== SHC-transforming protein 3 (SHC3), Homo sapiens ==

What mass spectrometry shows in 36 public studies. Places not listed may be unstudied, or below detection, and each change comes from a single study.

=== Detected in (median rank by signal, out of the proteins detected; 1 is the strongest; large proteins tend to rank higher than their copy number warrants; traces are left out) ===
iPSC-derived cortical neurons	#1100 of 4600 (1 study)
prefrontal cortex	#1900 of 8500 (1 study)
white matter	#1800 of 6900 (1 study)
cerebral cortex	#2200 of 5500 (3 studies, 2100 to 2300)
entorhinal cortex	#2100 of 4800 (1 study)
temporal cortex	#2100 of 4800 (2 studies, 1900 to 2400)
motor cortex	#1700 of 3000 (1 study)
hippocampus	#2100 of 4200 (3 studies, 1500 to 2900)
LM3 cells	#2400 of 5300 (1 study)
perirhinal cortex	#2400 of 4900 (1 study)
hippocampal graft (Homo sapiens with Mus musculus)	#3100 of 7600 (1 study)
middle temporal gyrus	#2000 of 3200 (1 study)
temporal lobe	#2200 of 3800 (1 study)
frontal cortex	#2300 of 3900 (4 studies, 1600 to 3300)
premotor cortex	#2200 of 3700 (1 study)
sensorimotor cortex	#2100 of 3200 (1 study)
CA1 region of hippocampus	#2800 of 5300 (1 study)
dentate gyrus	#3000 of 4900 (1 study)
brain	#3100 of 5100 (2 studies, 2300 to 3900)
iPSC-derived neurons	#4000 of 7500 (2 studies, 3700 to 4400)
HFFF-TERT fibroblasts (Homo sapiens with human cytomegalovirus)	#4400 of 7300 (1 study)
cortical organoids	#4200 of 6100 (1 study)
MAST109 cells	#5100 of 8700 (1 study)
Mast97 cells	#5500 of 8700 (1 study)
KCNR cells	#5800 of 8700 (1 study)
iPSC-derived dopaminergic neurons	#6100 of 8800 (1 study)

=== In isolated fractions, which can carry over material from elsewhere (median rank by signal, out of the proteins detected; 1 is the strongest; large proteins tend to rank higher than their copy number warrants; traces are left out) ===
angular gyrus, sarkosyl-insoluble fraction	#520 of 7500 (1 study)

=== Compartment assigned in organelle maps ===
nuclear pore complex	iNeurons

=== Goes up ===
cortical organoids (IDMA medium) vs undifferentiated iPSCs — 10-week cortical organoids differentiated from human induced pluripotent stem cells vs human induced pluripotent stem cells (UCLiOO017-A-1 line) — quantified only in IDMA organoid (n=3)
cortical organoids (BrainPhys medium) vs undifferentiated iPSCs — 10-week cortical organoids differentiated from human induced pluripotent stem cells vs human induced pluripotent stem cells (UCLiOO017-A-1 line) — quantified only in BrainPhys organoid (n=3)
replicative senescence vs proliferative cells — human IMR90 lung fibroblasts — 1.6x (n=4)
9 days of differentiation vs undifferentiated iPSCs — human iPSC-derived NGN2-induced glial-free excitatory neurons (igNeurons) differentiated from iPSCs — quantified only in Day 9 (n=3)
day 15 vs day 9 of differentiation — human iPSC-derived NGN2-induced glial-free excitatory neurons (igNeurons) differentiated from iPSCs — 2.6x (n=3)
day 40 neurons vs undifferentiated iPSCs — human iPSC-derived NGN2-induced glial-free excitatory neurons (igNeurons) differentiated from iPSCs — quantified only in Day 40 (n=3)
day 14 of neuronal induction vs undifferentiated iPSCs — human iPSC-derived cells carrying doxycycline-inducible NGN2, cultured feeder-free — 2.7x (n=3)
differentiation for 10 days vs undifferentiated, wild type — human SH-SY5Y neuroblastoma cells — 2.8x (n=3)

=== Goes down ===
DMAG-17 (3 days) vs untreated — proliferative early-passage human IMR90 lung fibroblasts — 1.7x (n=3)
Ngn2-induced neurons (18 days) vs hiPSCs — human hiPSC-derived Ngn2-induced neurons vs human hiPSCs — 5.8x (n=2)
palbociclib alone (enlarged) vs palbociclib plus Torin1 for 6 days — human RPE1 cells arrested in G1 with palbociclib — 2.7x (n=3)

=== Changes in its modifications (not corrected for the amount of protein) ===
S14 phosphorylation (Q92529): 10% serum (10 min) vs untreated — human ML-1 cells — 13x higher (n=4)
S402 phosphorylation (Q92529): okadaic acid vs untreated — human retinal pigment epithelial cells — 1.7x higher (n=3)
S474 phosphorylation (Q92529): 10% serum (10 min) vs untreated — human BT-474 cells — 3.1x lower (n=4)
S474 phosphorylation (Q92529): 10% serum (10 min) vs untreated — human cardiac myocytes (HCM) in culture — 3x lower (n=4)
S474 phosphorylation (Q92529): 10% serum (10 min) vs untreated — human ML-1 cells — 4.8x lower (n=4)